SREK1IP1 – Protein SREK1IP1 in Homo sapiens [Q8N9Q2]

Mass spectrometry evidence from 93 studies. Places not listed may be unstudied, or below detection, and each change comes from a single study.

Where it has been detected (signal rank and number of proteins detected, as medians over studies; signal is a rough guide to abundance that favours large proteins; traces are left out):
• blastocyst; rank 1500 of 5800 (1 study)
• T-ALL cells; rank 2200 of 7500 (1 study)
• OCI-AML3 cells; rank 1400 of 2900 (1 study)
• Flp-In T-REx 293 cells; rank 2700 of 8300 (1 study)
• Kasumi-1 cells; rank 1800 of 3000 (1 study)
• bone marrow plasma cells; rank 2300 of 3900 (1 study)
• KCNR cells; rank 3500 of 8700 (1 study)
• hESC-derived organoids; rank 3300 of 7200 (1 study)
• THP-1 cells; rank 3300 of 7100 (1 study)
• BeWo b30 cells; rank 2700 of 4000 (1 study)
• MD55A3 cells; rank 3900 of 7700 (1 study)
• MCF-7 cells; rank 3900 of 7800 (1 study)
• HEK293T cells; rank 3500 of 6100 (6 studies, 1300 to 6800)
• peripheral blood mononuclear cells; rank 3800 of 6600 (1 study)
• SEM cells; rank 4200 of 8100 (1 study)
• SW620 cells; rank 4100 of 7900 (1 study)
• MAST109 cells; rank 4500 of 8700 (1 study)
• HEK293T cells (Homo sapiens with Severe acute respiratory syndrome coronavirus 2); rank 3600 of 5200 (1 study)
• RKO cells; rank 4300 of 7300 (1 study)
• OCI-AML2 cells; rank 3900 of 6100 (1 study)
• SW480 cells; rank 4600 of 8200 (2 studies, 4300 to 4900)
• HepG2 cells; rank 4500 of 7900 (2 studies, 3400 to 5700)
• induced pluripotent stem cells; rank 5000 of 9600 (3 studies, 4700 to 6700)
• AML cells; rank 4200 of 6600 (1 study)
• N/TERT-1 keratinocytes; rank 4300 of 6900 (1 study)
• embryoid bodies; rank 5000 of 9500 (1 study)
• HEK293 cells; rank 4600 of 7700 (6 studies, 2400 to 5800)
• mobilized peripheral blood CD34+ cells; rank 4800 of 8300 (1 study)
• K562 cells; rank 4600 of 7300 (5 studies, 2900 to 4900)
• Mast97 cells; rank 5100 of 8700 (1 study)
• LP-1 cells; rank 5000 of 8100 (1 study)
• SUM159PT cells; rank 4500 of 6400 (1 study)
• MIA PaCa-2 cells; rank 5300 of 8600 (1 study)
• HAP1 cells; rank 4800 of 7200 (2 studies, 3200 to 6500)
• NCI-H1568 cells; rank 4800 of 7200 (1 study)
• HCT116 cells; rank 5000 of 7400 (1 study)
• WM239A cells; rank 4900 of 7100 (1 study)
• kidney tubular epithelial cells; rank 5800 of 9200 (1 study)
• SH-SY5Y cells; rank 5700 of 9000 (2 studies, 5200 to 6300)
• PANC-1 cells; rank 5600 of 8600 (1 study)
• NALM-6 cells; rank 5500 of 8100 (1 study)
• leukemic stem/progenitor cells; rank 5400 of 7800 (1 study)
• T-REx-293 cells; rank 5800 of 8900 (1 study)
• ARPE-19 cells; rank 5600 of 8300 (1 study)
• SNU-C5 cells; rank 5500 of 8000 (1 study)
• SNU-C5 cells (Homo sapiens with Escherichia coli); rank 5900 of 9100 (1 study)
• HT-1080 cells; rank 5900 of 8900 (1 study)
• lymphoma cell lines; rank 6200 of 9100 (1 study)
• A375 cells; rank 6200 of 9000 (1 study)
• Merkel cell carcinoma xenograft tumor (Homo sapiens with Mus musculus); rank 6900 of 11000 (1 study)
• Huh7 cells; rank 7200 of 11000 (1 study)
• iPSC-derived cardiomyocytes; rank 7300 of 11000 (1 study)

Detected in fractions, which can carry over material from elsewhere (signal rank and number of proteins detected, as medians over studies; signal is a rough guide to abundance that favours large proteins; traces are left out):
• UL3 cells, acid-soluble proteins; rank 82 of 340 (1 study)

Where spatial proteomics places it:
• nucleus; NCI-H2009 cells, NCI-H727 cells, HEK293 cells

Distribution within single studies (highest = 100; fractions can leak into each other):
• BT-549 cells 100, HCC1569 cells 76, HCC1954 cells 74, HCC1937 cells 73, down to HCC70 cells 58
• CAL-51 cells 100, BT-20 cells 73, T47D cells 72, MCF7 cells 71, down to HCC1419 cells 51

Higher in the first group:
• ITM2B knockdown vs control, in migrasomes purified from human 786-O renal carcinoma cells: 1.6x (n=3)
• 3D culture vs 2D adherent culture, control shGFP cells, in human A673 Ewing sarcoma cells: 1.4x (n=3)
• DZNep vs vehicle, mock-infected, in primary normal human bronchial epithelial cells (NHBE) grown in culture: 1.8x (n=6)
• ancestral SARS-CoV-2 (7 days) vs UV-inactivated ancestral virus, in human Calu-3 lung adenocarcinoma cells: 1.6x (n=3)
• ancestral SARS-CoV-2 (7 days) vs not infected, in human Calu-3 lung adenocarcinoma cells: 1.4x (n=3)
• alpha variant SARS-CoV-2 (7 days) vs not infected, in human Calu-3 lung adenocarcinoma cells: 1.4x (n=3)
• MLN4924 vs DMSO in cysteine-free medium, in human HEK293T cells: 1.6x (n=4)
• iPSC 201B7 vs parental dermal fibroblasts, in human induced pluripotent stem cells 201B7 vs human dermal fibroblasts HDF1388 in culture: 3.2x (n=3)
• day 7 of differentiation vs day 0 iPSCs, in human Ff-I01 iPSCs differentiated into hepatocyte-like cells in 2D culture: 3.9x (n=3)
• day 9 of differentiation vs day 0 iPSCs, in human Ff-I01 iPSCs differentiated into hepatocyte-like cells in 2D culture: 3.1x (n=3)
• chronic BRAF-inhibitor resistant vs parental, both DMSO-treated, in human K029A melanoma cells: 1.4x (n=3)
• triciribine (24 h) vs DMSO (24 h), in human KASUMI-10 acute lymphoblastic leukemia cells: 1.3x (n=4)
• E14 (1 µM, 18 h) vs DMSO, in human MM.1S multiple myeloma cells: 1.7x (n=4)
• 500 nM decitabine vs untreated, in human SKOV3-IP1 ovarian cancer cells: 2.1x (n=3)

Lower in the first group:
• osteogenic induction for 14 days vs growth medium (day 0), mock control cells, in human ASC/TERT1 adipose-derived mesenchymal stem cells carrying an empty vector: 2.3x (n=3)
• gefitinib-resistant HCC827/GR vs parental HCC827, in human HCC827 lung adenocarcinoma cells: 2x (n=3)
• chronic heat stress 39 °C for 4 days vs 37 °C, wild type, in human HEK293T cells: 1.6x (n=3)
• day 17 of differentiation vs day 0, in human induced pluripotent stem cells differentiated into keratinocytes in culture: 1.7x (n=5)
• ATP6V1E1 knockdown vs non-targeting control, in lysosomes isolated by Lyso-IP from human K562 CRISPRi cells (total lysosomal extract): 5.4x (n=3)
• tamoxifen-resistant (TAMR) cells with 4-hydroxytamoxifen vs parental cells in normal medium, in human MCF7 breast cancer cells: 2x (n=3)
• palbociclib (7 days) vs DMSO, in serum-containing medium, in human MDA-MB-231 breast cancer cells: 2x (n=2)
• palbociclib (7 days) vs DMSO, serum-free medium for the last 24 h, in human MDA-MB-231 breast cancer cells: 2x (n=3)
• day 3 vs day 0 of neuronal induction, 2D culture, in human ReNcell neural stem cells differentiated into neurons: 1.5x (n=2)
• day 8 vs day 0 of neuronal induction, 2D culture, in human ReNcell neural stem cells differentiated into neurons: 1.9x (n=2)
• day 18 vs day 0 of neuronal induction, 2D culture, in human ReNcell neural stem cells differentiated into neurons: 2.3x (n=2)

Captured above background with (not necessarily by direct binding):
• modified AMANZI A RNA pull-down vs sense control RNA pull-down, in RNA pull-downs from nuclear extract of human cultured cells: 3.1x (n=3)
• unmodified AMANZI A RNA pull-down vs sense control RNA pull-down, in RNA pull-downs from nuclear extract of human cultured cells: 3x (n=3)
• METTL3-BirA* (C-terminal) pull-down vs BirA* alone, in streptavidin BioID pull-downs from human HEK293 T-REx Flp-In cells: 2.2x (n=4)
• BioID2-CLUH vs GFP-BioID2, in streptavidin pull-downs of biotinylated proteins from human HCT116 cells: 2.4x (n=3)
• GTPBP4-GFP pull-down vs untagged control, in GFP-trap pull-downs from human HCT116 cells: 2.8x (n=3)
• lysosomal APEX2 (LAMP1) vs cytosolic APEX2 (NES), in streptavidin pull-downs of APEX2-biotinylated proteins from human HEK293T cells: 5.1x (n=3)
• anti-GFP vs anti-IgG pull-down, cells expressing mRFP-Q74 and GFP, in immunoprecipitates from human HEK293T cells: 2.1x (n=3)
• anti-GFP vs anti-IgG pull-down, cells expressing mRFP-Q74 and GFP-SPP, in immunoprecipitates from human HEK293T cells: 3x (n=3)
• TurboID::SQSTM1 pull-down vs TurboID alone, in streptavidin pull-downs of biotinylated proteins from human HEK-293T cells transduced with lentiviral constructs: 5.9x (n=4)
• FLAG-AXL pull-down vs empty vector pull-down, in anti-FLAG pull-downs from human HKE3 cells: 2.1x (n=6)
• GFP-VPS4a pull-down vs GFP control pull-down, in anti-GFP pull-downs from human U2OS cells: quantified only in VPS4a bait (n=3)
• MCL1 pull-down vs control IgG, in control siRNA cells, in immunoprecipitates from human U2OS cells: 2.3x (n=3)

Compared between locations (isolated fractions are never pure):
• nucleus vs cytosol, resting cells, in Homo sapiens CD4+ T cells: 3.1x higher (n=3)
• nucleus vs cytosol, in human neural stem cells: 1.6x higher (n=4)

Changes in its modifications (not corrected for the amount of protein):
• S145 and/or T146 phosphorylation (Q8N9Q2): differentiated adipocytes (solvent) vs preadipocytes, in differentiated human SGBS adipocytes at day 12 vs human SGBS preadipocytes: 2x lower (n=4)
• T146 phosphorylation (Q8N9Q2): 10% serum (10 min) vs untreated, in human cardiac myocytes (HCM) in culture: 29x lower (n=4)